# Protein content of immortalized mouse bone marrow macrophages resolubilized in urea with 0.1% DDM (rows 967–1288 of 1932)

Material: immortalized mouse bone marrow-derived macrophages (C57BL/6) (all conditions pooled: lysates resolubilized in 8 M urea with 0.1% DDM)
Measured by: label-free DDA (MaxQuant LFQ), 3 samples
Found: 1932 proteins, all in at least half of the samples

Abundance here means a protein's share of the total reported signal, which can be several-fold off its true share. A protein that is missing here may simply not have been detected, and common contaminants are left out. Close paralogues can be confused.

gene	accession	protein_name	share (ppm)	detected_in
Metap1	Q8BP48	Methionine aminopeptidase 1	130	3/3
Afg3l2	Q8JZQ2	Mitochondrial inner membrane m-AAA protease component AFG3L2	130	3/3
Mcm3	P25206	DNA replication licensing factor MCM3	130	3/3
Ampd2	Q9DBT5	AMP deaminase 2	120	3/3
Stub1	Q9WUD1	E3 ubiquitin-protein ligase CHIP	120	3/3
Psmb2	Q9R1P3	Proteasome subunit beta type-2	120	3/3
Rexo2	Q9D8S4	Oligoribonuclease, mitochondrial	120	3/3
Ppt1	O88531	Palmitoyl-protein thioesterase 1	120	3/3
S100a4	P07091	Protein S100-A4	120	3/3
Mavs	Q8VCF0	Mitochondrial antiviral-signaling protein	120	3/3
Dpp3	Q99KK7	Dipeptidyl peptidase 3	120	3/3
Pcca	Q91ZA3	Propionyl-CoA carboxylase alpha chain, mitochondrial	120	3/3
Ube2i	P63280	SUMO-conjugating enzyme UBC9	120	3/3
Abcf1	Q6P542	ATP-binding cassette sub-family F member 1	120	3/3
Evl	P70429	Ena/VASP-like protein	120	3/3
Eif2s2	Q99L45	Eukaryotic translation initiation factor 2 subunit 2	120	3/3
Trir	Q9D735	Telomerase RNA component interacting RNase	120	2/3
Stx4	P70452	Syntaxin-4	120	3/3
Pafah1b1	P63005	Platelet-activating factor acetylhydrolase IB subunit beta	120	3/3
Psmd7	P26516	26S proteasome non-ATPase regulatory subunit 7	120	3/3
Prmt5	Q8CIG8	Protein arginine N-methyltransferase 5	120	2/3
Cyb5b	Q9CQX2	Cytochrome b5 type B	120	3/3
Cuedc2	Q9CXX9	CUE domain-containing protein 2	120	2/3
Wnk1	P83741	Serine/threonine-protein kinase WNK1	120	3/3
Colgalt1	Q8K297	Procollagen galactosyltransferase 1	120	3/3
Dgkz	Q80UP3	Diacylglycerol kinase zeta	120	3/3
Ndufa7	Q9Z1P6	NADH dehydrogenase [ubiquinone] 1 alpha subcomplex subunit 7	120	3/3
Mecr	Q9DCS3	Enoyl-[acyl-carrier-protein] reductase, mitochondrial	120	3/3
Zc3hav1	Q3UPF5	Zinc finger CCCH-type antiviral protein 1	120	3/3
Ccdc93	Q7TQK5	Coiled-coil domain-containing protein 93	120	3/3
Btf3l4	Q9CQH7	Transcription factor BTF3 homolog 4	120	3/3
Arpc3	Q9JM76	Actin-related protein 2/3 complex subunit 3	120	3/3
Vti1a	O89116	Vesicle transport through interaction with t-SNAREs homolog 1A	120	3/3
Scly	Q9JLI6	Selenocysteine lyase	120	3/3
Apool	Q78IK4	MICOS complex subunit Mic27	120	3/3
Rab14	Q91V41	Ras-related protein Rab-14	120	3/3
Ndufb4	Q9CQC7	NADH dehydrogenase [ubiquinone] 1 beta subcomplex subunit 4	120	3/3
Chd4	Q6PDQ2	Chromodomain-helicase-DNA-binding protein 4	120	3/3
Hibch	Q8QZS1	3-hydroxyisobutyryl-CoA hydrolase, mitochondrial	120	3/3
Stoml2	Q99JB2	Stomatin-like protein 2, mitochondrial	120	3/3
Anxa7	Q07076	Annexin A7	120	3/3
Snx4	Q91YJ2	Sorting nexin-4	120	3/3
Cnpy2	Q9QXT0	Protein canopy homolog 2	120	3/3
Pmpcb	Q9CXT8	Mitochondrial-processing peptidase subunit beta	120	3/3
Ptma	P26350	Prothymosin alpha	120	3/3
Ctps1	P70698	CTP synthase 1	120	3/3
Snrpd2	P62317	Small nuclear ribonucleoprotein Sm D2	120	3/3
Nes	Q6P5H2	Nestin	120	3/3
Snrpa	Q62189	U1 small nuclear ribonucleoprotein A	120	3/3
Rab5a	Q9CQD1	Ras-related protein Rab-5A	120	3/3
Shmt1	P50431	Serine hydroxymethyltransferase, cytosolic	120	3/3
Prpf31	Q8CCF0	U4/U6 small nuclear ribonucleoprotein Prp31	120	3/3
Ppib	P24369	Peptidyl-prolyl cis-trans isomerase B	120	3/3
Sipa1	P46062	Signal-induced proliferation-associated protein 1	120	3/3
Dcaf8	Q8N7N5	DDB1- and CUL4-associated factor 8	120	3/3
Ero1a	Q8R180	ERO1-like protein alpha	120	3/3
Gphn	Q8BUV3	Gephyrin	120	3/3
Micos13	Q8R404	MICOS complex subunit MIC13	120	3/3
Nudcd2	Q9CQ48	NudC domain-containing protein 2	120	3/3
Scp2	P32020	Sterol carrier protein 2	120	3/3
Ap1b1	O35643	AP-1 complex subunit beta-1	110	3/3
Galnt7	Q80VA0	N-acetylgalactosaminyltransferase 7	110	3/3
Arhgef1	Q61210	Rho guanine nucleotide exchange factor 1	110	3/3
Etfdh	Q921G7	Electron transfer flavoprotein-ubiquinone oxidoreductase, mitochondrial	110	3/3
Hsd17b8	P50171	(3R)-3-hydroxyacyl-CoA dehydrogenase	110	3/3
Nelfe	P19426	Negative elongation factor E	110	3/3
Gsr	P47791	Glutathione reductase, mitochondrial	110	3/3
Rab1b	Q9D1G1	Ras-related protein Rab-1B	110	3/3
Rangap1	P46061	Ran GTPase-activating protein 1	110	3/3
Me2	Q99KE1	NAD-dependent malic enzyme, mitochondrial	110	3/3
Impdh1	P50096	Inosine-5'-monophosphate dehydrogenase 1	110	3/3
Pam16	Q9CQV1	Mitochondrial import inner membrane translocase subunit TIM16	110	3/3
Gpd2	Q64521	Glycerol-3-phosphate dehydrogenase, mitochondrial	110	3/3
Pik3ap1	Q9EQ32	Phosphoinositide 3-kinase adapter protein 1	110	3/3
Slc25a12	Q8BH59	Electrogenic aspartate/glutamate antiporter SLC25A12, mitochondrial	110	3/3
Otub1	Q7TQI3	Ubiquitin thioesterase OTUB1	110	3/3
Gm2a	Q60648	Ganglioside GM2 activator	110	2/3
Pstpip1	P97814	Proline-serine-threonine phosphatase-interacting protein 1	110	3/3
Atxn2	O70305	Ataxin-2	110	3/3
Atp5if1	O35143	ATPase inhibitor, mitochondrial	110	2/3
Mcl1	P97287	Induced myeloid leukemia cell differentiation protein Mcl-1 homolog	110	3/3
Csnk2a1	Q60737	Casein kinase II subunit alpha	110	3/3
Cdc5l	Q6A068	Cell division cycle 5-like protein	110	3/3
Xpnpep1	Q6P1B1	Xaa-Pro aminopeptidase 1	110	3/3
Stxbp2	Q64324	Syntaxin-binding protein 2	110	3/3
Ddx19a	Q61655	ATP-dependent RNA helicase DDX19A	110	3/3
Exosc6	Q8BTW3	Exosome complex component MTR3	110	3/3
Mrps22	Q9CXW2	Small ribosomal subunit protein mS22	110	3/3
Chlsn	Q9CXL3	Cholesin	110	2/3
Eloc	P83940	Elongin-C	110	3/3
Lage3	Q9CR70	EKC/KEOPS complex subunit Lage3	110	2/3
Eif2ak2	Q03963	Interferon-induced, double-stranded RNA-activated protein kinase	110	3/3
Nmt1	O70310	Glycylpeptide N-tetradecanoyltransferase 1	110	3/3
Pxn	Q8VI36	Paxillin	110	3/3
Hnrnpa0	Q9CX86	Heterogeneous nuclear ribonucleoprotein A0	110	3/3
Mcm4	P49717	DNA replication licensing factor MCM4	110	3/3
Arhgap25	Q8BYW1	Rho GTPase-activating protein 25	110	3/3
Erp29	P57759	Endoplasmic reticulum resident protein 29	110	3/3
Nap1l4	Q78ZA7	Nucleosome assembly protein 1-like 4	110	2/3
Mrps28	Q9CY16	Small ribosomal subunit protein bS1m	110	3/3
Golga5	Q9QYE6	Golgin subfamily A member 5	110	3/3
Smpdl3b	P58242	Acid sphingomyelinase-like phosphodiesterase 3b	110	3/3
Ranbp3	Q9CT10	Ran-binding protein 3	110	3/3
Myo1g	Q5SUA5	Unconventional myosin-Ig	110	3/3
Nup214	Q80U93	Nuclear pore complex protein Nup214	110	3/3
Commd9	Q8K2Q0	COMM domain-containing protein 9	110	3/3
Actg1	P63260	Actin, cytoplasmic 2	110	3/3
Flii	Q9JJ28	Protein flightless-1 homolog	110	3/3
Pfdn1	Q9CWM4	Prefoldin subunit 1	110	3/3
Pfdn4	Q3UWL8	Prefoldin subunit 4	110	3/3
Acot13	Q9CQR4	Acyl-coenzyme A thioesterase 13	110	3/3
Arhgap30	Q640N3	Rho GTPase-activating protein 30	110	3/3
Rbx1	P62878	E3 ubiquitin-protein ligase RBX1	110	3/3
Sri	Q6P069	Sorcin	110	3/3
Il16	O54824	Pro-interleukin-16	110	3/3
Eci1	P42125	Enoyl-CoA delta isomerase 1, mitochondrial	110	3/3
Arsb	P50429	Arylsulfatase B	110	3/3
Aco1	P28271	Cytoplasmic aconitate hydratase	110	3/3
Acin1	Q9JIX8	Apoptotic chromatin condensation inducer in the nucleus	110	3/3
Septin8	Q8CHH9	Septin-8	110	3/3
Mydgf	Q9CPT4	Myeloid-derived growth factor	110	3/3
Uba6	Q8C7R4	Ubiquitin-like modifier-activating enzyme 6	110	3/3
Rrp15	Q9CYX7	RRP15-like protein	110	2/3
Pnn	O35691	Pinin	110	3/3
Lnpep	Q8C129	Leucyl-cystinyl aminopeptidase	110	3/3
Elac2	Q80Y81	Zinc phosphodiesterase ELAC protein 2	110	3/3
Fkbp2	P45878	Peptidyl-prolyl cis-trans isomerase FKBP2	100	3/3
Aip	O08915	AH receptor-interacting protein	100	2/3
Pcbp2	Q61990	Poly(rC)-binding protein 2	100	3/3
Dazap1	Q9JII5	DAZ-associated protein 1	100	3/3
Lrpap1	P55302	Alpha-2-macroglobulin receptor-associated protein	100	3/3
Prps1	Q9D7G0	Ribose-phosphate pyrophosphokinase 1	100	3/3
Cth	Q8VCN5	Cystathionine gamma-lyase	100	3/3
Srp68	Q8BMA6	Signal recognition particle subunit SRP68	100	3/3
Akr1c13	Q8VC28	Aldo-keto reductase family 1 member C13	100	3/3
Abraxas2	Q3TCJ1	BRISC complex subunit Abraxas 2	100	3/3
Actr1b	Q8R5C5	Beta-centractin	100	3/3
Fubp3	A2AJ72	Far upstream element (FUSE) binding protein 3	100	3/3
Smu1	Q3UKJ7	WD40 repeat-containing protein SMU1	100	3/3
Tbca	P48428	Tubulin-specific chaperone A	100	2/3
Scpep1	Q920A5	Retinoid-inducible serine carboxypeptidase	100	3/3
Snx1	Q9WV80	Sorting nexin-1	100	3/3
Ehd1	Q9WVK4	EH domain-containing protein 1	100	3/3
Nup153	E9Q3G8	Nuclear pore complex protein Nup153	100	3/3
Snrpd1	P62315	Small nuclear ribonucleoprotein Sm D1	100	3/3
Mcmbp	Q8R3C0	Mini-chromosome maintenance complex-binding protein	100	3/3
Ddx23	D3Z0M9	RNA helicase	100	2/3
Rbbp4	Q60972	Histone-binding protein RBBP4	100	3/3
Rab18	P35293	Ras-related protein Rab-18	100	3/3
Mpst	Q99J99	3-mercaptopyruvate sulfurtransferase	100	3/3
Isoc2a	P85094	Isochorismatase domain-containing protein 2A	100	3/3
Csf1r	P09581	Macrophage colony-stimulating factor 1 receptor	100	3/3
Gmppa	Q922H4	Mannose-1-phosphate guanylyltransferase regulatory subunit alpha	100	3/3
Lgals9	O08573	Galectin-9	100	3/3
Inppl1	Q6P549	Phosphatidylinositol 3,4,5-trisphosphate 5-phosphatase 2	100	3/3
Clip1	Q922J3	CAP-Gly domain-containing linker protein 1	100	3/3
Rbm39	Q8VH51	RNA-binding protein 39	100	3/3
Rbpj	P31266	Recombining binding protein suppressor of hairless	100	3/3
Pip4k2c	Q91XU3	Phosphatidylinositol 5-phosphate 4-kinase type-2 gamma	100	3/3
Smc3	Q9CW03	Structural maintenance of chromosomes protein 3	100	3/3
Nudt5	Q9JKX6	ADP-sugar pyrophosphatase	99	3/3
Sec16a	E9QAT4	Protein transport protein Sec16A	99	3/3
Arhgap17	Q3UIA2	Rho GTPase-activating protein 17	99	3/3
Pym1	Q8CHP5	Partner of Y14 and mago	99	2/3
Sf3b1	Q99NB9	Splicing factor 3B subunit 1	99	3/3
Psmb5	O55234	Proteasome subunit beta type-5	99	3/3
Prrc1	Q3UPH1	Protein PRRC1	98	3/3
Eif5b	Q05D44	Eukaryotic translation initiation factor 5B	98	3/3
Gapvd1	Q6PAR5	GTPase-activating protein and VPS9 domain-containing protein 1	98	3/3
Ephx1	Q9D379	Epoxide hydrolase 1	98	3/3
Cox5a	P12787	Cytochrome c oxidase subunit 5A, mitochondrial	98	3/3
Git2	Q9JLQ2	ARF GTPase-activating protein GIT2	98	3/3
Supt5h	O55201	Transcription elongation factor SPT5	98	3/3
Myef2	Q8C854	Myelin expression factor 2	98	3/3
Apeh	Q8R146	Acylamino-acid-releasing enzyme	97	3/3
Copg1	Q9QZE5	Coatomer subunit gamma-1	97	3/3
Trip12	G5E870	E3 ubiquitin-protein ligase TRIP12	97	3/3
Golga2	Q921M4	Golgin subfamily A member 2	97	3/3
Ppp1r7	Q3UM45	Protein phosphatase 1 regulatory subunit 7	97	3/3
Ndufs4	Q9CXZ1	NADH dehydrogenase [ubiquinone] iron-sulfur protein 4, mitochondrial	96	3/3
Lat2	Q9JHL0	Linker for activation of T-cells family member 2	96	2/3
Abcf2	Q99LE6	ATP-binding cassette sub-family F member 2	96	3/3
Prep	Q9QUR6	Prolyl endopeptidase	96	3/3
Lars1	Q8BMJ2	Leucine--tRNA ligase, cytoplasmic	96	3/3
Sh3pxd2b	A2AAY5	SH3 and PX domain-containing protein 2B	96	3/3
Ccdc88b	Q4QRL3	Coiled-coil domain-containing protein 88B	96	3/3
Rigi	Q6Q899	Antiviral innate immune response receptor RIG-I	96	3/3
Lamp1	P11438	Lysosome-associated membrane glycoprotein 1	96	2/3
Clint1	Q99KN9	Clathrin interactor 1	96	2/3
Pgp	Q8CHP8	Glycerol-3-phosphate phosphatase	95	3/3
Gtf2f1	Q3THK3	General transcription factor IIF subunit 1	95	3/3
Poldip3	Q8BG81	Polymerase delta-interacting protein 3	95	3/3
Ranbp10	Q6VN19	Ran-binding protein 10	95	3/3
Dnaja1	P63037	DnaJ homolog subfamily A member 1	95	3/3
Snap23	O09044	Synaptosomal-associated protein 23	95	3/3
S100a6	P14069	Protein S100-A6	95	2/3
Eif3k	Q9DBZ5	Eukaryotic translation initiation factor 3 subunit K	95	3/3
Ap2a1	P17426	AP-2 complex subunit alpha-1	95	3/3
Mcm2	P97310	DNA replication licensing factor MCM2	95	3/3
Srxn1	Q9D975	Sulfiredoxin-1	94	3/3
Peak1	Q69Z38	Inactive tyrosine-protein kinase PEAK1	94	3/3
Rock2	P70336	Rho-associated protein kinase 2	94	3/3
Cd2ap	Q9JLQ0	CD2-associated protein	94	3/3
Tmem43	Q9DBS1	Transmembrane protein 43	94	3/3
Ahcyl2	Q68FL4	Putative adenosylhomocysteinase 3	94	3/3
Uba5	Q8VE47	Ubiquitin-like modifier-activating enzyme 5	94	3/3
Ncln	Q8VCM8	BOS complex subunit NCLN	93	3/3
Fabp4	P04117	Fatty acid-binding protein, adipocyte	93	3/3
Erap1	Q9EQH2	Endoplasmic reticulum aminopeptidase 1	93	3/3
Safb	D3YXK2	Scaffold attachment factor B1	93	3/3
Raly	Q64012	RNA-binding protein Raly	93	3/3
Dusp3	Q9D7X3	Dual specificity protein phosphatase 3	92	3/3
Psmd10	Q9Z2X2	26S proteasome non-ATPase regulatory subunit 10	92	3/3
Napg	Q9CWZ7	Gamma-soluble NSF attachment protein	92	3/3
Xrcc1	Q60596	DNA repair protein XRCC1	92	2/3
Galk2	Q68FH4	N-acetylgalactosamine kinase	92	3/3
Glod4	Q9CPV4	Glyoxalase domain-containing protein 4	92	3/3
Mrpl28	Q9D1B9	Large ribosomal subunit protein bL28m	92	3/3
Itga6	Q61739	Integrin alpha-6	92	3/3
Prpf6	Q91YR7	Pre-mRNA-processing factor 6	91	3/3
Mrps34	Q9JIK9	Small ribosomal subunit protein mS34	91	3/3
Smarca5	Q91ZW3	SWI/SNF-related matrix-associated actin-dependent regulator of chromatin subfamily A member 5	91	3/3
Zc3hc1	Q80YV2	Zinc finger C3HC-type protein 1	91	3/3
Rab31	Q921E2	Ras-related protein Rab-31	91	3/3
Rbmxl1/Rbmx	Q91VM5	RNA binding motif protein, X-linked-like-1	91	3/3
Umps	P13439	Uridine 5'-monophosphate synthase	90	3/3
Pitrm1	Q8K411	Presequence protease, mitochondrial	90	3/3
Bop1	P97452	Ribosome biogenesis protein BOP1	90	3/3
Sf3b3	Q921M3	Splicing factor 3B subunit 3	90	3/3
Arfgap2	Q99K28	ADP-ribosylation factor GTPase-activating protein 2	90	3/3
Sord	Q64442	Sorbitol dehydrogenase	90	3/3
Sec61g	P60060	Protein transport protein Sec61 subunit gamma	90	3/3
Arhgef7	Q9ES28	Rho guanine nucleotide exchange factor 7	90	3/3
Nup107	Q8BH74	Nuclear pore complex protein Nup107	90	3/3
Emc8	O70378	ER membrane protein complex subunit 8	89	3/3
Rps6ka1	P18653	Ribosomal protein S6 kinase alpha-1	89	3/3
Usp19	Q3UJD6	Ubiquitin carboxyl-terminal hydrolase 19	89	3/3
Snx9	Q91VH2	Sorting nexin-9	89	3/3
Nup35	Q8R4R6	Nucleoporin NUP35	88	3/3
Lbr	Q3U9G9	Delta(14)-sterol reductase LBR	88	2/3
Tns3	Q5SSZ5	Tensin-3	88	3/3
Gmps	Q3THK7	GMP synthase [glutamine-hydrolyzing]	88	3/3
Memo1	Q91VH6	Protein MEMO1	88	3/3
Mcm7	Q61881	DNA replication licensing factor MCM7	88	3/3
Mrps35	Q8BJZ4	Small ribosomal subunit protein mS35	88	3/3
Cux1	P53564	Homeobox protein cut-like 1	88	3/3
Tubb2b	Q9CWF2	Tubulin beta-2B chain	88	3/3
Ybx3	Q9JKB3	Y-box-binding protein 3	88	3/3
Slc25a13	Q9QXX4	Electrogenic aspartate/glutamate antiporter SLC25A13, mitochondrial	88	3/3
Map1s	Q8C052	Microtubule-associated protein 1S	87	3/3
Ppp1r14b	Q62084	Protein phosphatase 1 regulatory subunit 14B	87	3/3
Rasal3	Q8C2K5	RAS protein activator like-3	87	3/3
Myo18a	Q9JMH9	Unconventional myosin-XVIIIa	87	3/3
Sting1	Q3TBT3	Stimulator of interferon genes protein	87	3/3
Snu13	Q9D0T1	NHP2-like protein 1	87	3/3
Srsf1	Q6PDM2	Serine/arginine-rich splicing factor 1	87	3/3
Trim25	Q61510	E3 ubiquitin/ISG15 ligase TRIM25	87	3/3
Golgb1	E9PVZ8	Golgin B1	87	3/3
Rcc1	Q8VE37	Regulator of chromosome condensation	86	3/3
Slc25a1	Q8JZU2	Tricarboxylate transport protein, mitochondrial	86	3/3
Adgre1	Q61549	Adhesion G protein-coupled receptor E1	86	3/3
Tnfaip8l2	Q9D8Y7	Tumor necrosis factor alpha-induced protein 8-like protein 2	86	2/3
Sart1	Q9Z315	U4/U6.U5 tri-snRNP-associated protein 1	86	3/3
Mrpl14	Q9D1I6	Large ribosomal subunit protein uL14m	86	3/3
Fcho2	Q3UQN2	F-BAR domain only protein 2	85	2/3
Auh	Q9JLZ3	Methylglutaconyl-CoA hydratase, mitochondrial	85	3/3
Myo1e	E9Q634	Unconventional myosin-Ie	85	3/3
U2surp	Q6NV83	U2 snRNP-associated SURP motif-containing protein	85	3/3
Ppp3ca	P63328	Protein phosphatase 3 catalytic subunit alpha	85	3/3
Ncf1	Q09014	Neutrophil cytosol factor 1	85	3/3
Arhgap9	Q1HDU4	ArhGAP9	85	3/3
Camk1	Q91YS8	Calcium/calmodulin-dependent protein kinase type 1	84	3/3
Uqcrfs1	Q9CR68	Cytochrome b-c1 complex subunit Rieske, mitochondrial	84	3/3
Prkcsh	O08795	Glucosidase 2 subunit beta	84	3/3
Hdgf	P51859	Hepatoma-derived growth factor	84	3/3
Tomm70	Q9CZW5	Mitochondrial import receptor subunit TOM70	84	2/3
Cttnbp2nl	Q99LJ0	CTTNBP2 N-terminal-like protein	84	3/3
Pno1	Q9CPS7	RNA-binding protein PNO1	84	3/3
Ythdc1	E9Q5K9	YTH domain-containing protein 1	83	3/3
Dctn2	Q99KJ8	Dynactin subunit 2	83	3/3
Nop10	Q9CQS2	H/ACA ribonucleoprotein complex subunit 3	83	3/3
Ahnak2	A0A7N9VR94	AHNAK nucleoprotein 2	83	2/3
Ppm1a	P49443	Protein phosphatase 1A	83	2/3
Exoc8	Q6PGF7	Exocyst complex component 8	82	3/3
Ptrh2	Q8R2Y8	Peptidyl-tRNA hydrolase 2, mitochondrial	82	3/3
Vma22	Q8VE99	Vacuolar ATPase assembly protein VMA22	82	3/3
Cstf2	Q8BIQ5	Cleavage stimulation factor subunit 2	82	3/3
Parp1	P11103	Poly [ADP-ribose] polymerase 1	82	3/3
Ppp1cc	P63087	Serine/threonine-protein phosphatase PP1-gamma catalytic subunit	82	3/3
Parp3	Q3ULW8	Protein mono-ADP-ribosyltransferase PARP3	82	3/3
Dok2	O70469	Docking protein 2	81	3/3
Ncf4	P97369	Neutrophil cytosol factor 4	81	3/3
Capns1	O88456	Calpain small subunit 1	81	3/3
Tap1	P21958	Antigen peptide transporter 1	81	3/3
Gna13	P27601	Guanine nucleotide-binding protein subunit alpha-13	81	3/3
Fkbp8	O35465	Peptidyl-prolyl cis-trans isomerase FKBP8	81	3/3
Fhod1	Q6P9Q4	FH1/FH2 domain-containing protein 1	80	3/3
Sacm1l	Q9EP69	Phosphatidylinositol-3-phosphatase SAC1	80	3/3
Lamp2	P17047	Lysosome-associated membrane glycoprotein 2	80	3/3
Srp14	P16254	Signal recognition particle 14 kDa protein	80	3/3
Vps4b	P46467	Vacuolar protein sorting-associated protein 4B	80	3/3
Dip2b	Q3UH60	Disco-interacting protein 2 homolog B	80	3/3
Scfd1	Q8BRF7	Sec1 family domain-containing protein 1	79	3/3
Rgs10	Q9CQE5	Regulator of G-protein signaling 10	79	3/3
Plek	Q9JHK5	Pleckstrin	79	3/3
Apmap	Q9D7N9	Adipocyte plasma membrane-associated protein	79	2/3
Def6	Q8C2K1	Differentially expressed in FDCP 6	79	3/3
Srsf10	Q9R0U0	Serine/arginine-rich splicing factor 10	79	3/3
Ralb	Q9JIW9	Ras-related protein Ral-B	79	3/3
Ctbp1	O88712	C-terminal-binding protein 1	79	3/3
Mapk14	P47811	Mitogen-activated protein kinase 14	79	2/3
Atp6v0d1	P51863	V-type proton ATPase subunit d 1	78	3/3
Srgap2	Q91Z67	SLIT-ROBO Rho GTPase-activating protein 2	78	3/3
Igtp	Q9DCE9	Immunity-related GTPase family M protein 3	78	3/3
Kpna1	Q60960	Importin subunit alpha-5	78	3/3
Vcpip1	Q8CDG3	Deubiquitinating protein VCPIP1	78	3/3
Polr2e	Q80UW8	DNA-directed RNA polymerases I, II, and III subunit RPABC1	78	3/3
Naa11	Q3UX61	N-alpha-acetyltransferase 11	78	3/3
Mrpl45	Q9D0Q7	Large ribosomal subunit protein mL45	78	3/3
Atp6v1f	Q9D1K2	V-type proton ATPase subunit F	78	2/3
Acadsb	Q9DBL1	Short/branched chain specific acyl-CoA dehydrogenase, mitochondrial	78	3/3
Gripap1	Q8VD04	GRIP1-associated protein 1	78	3/3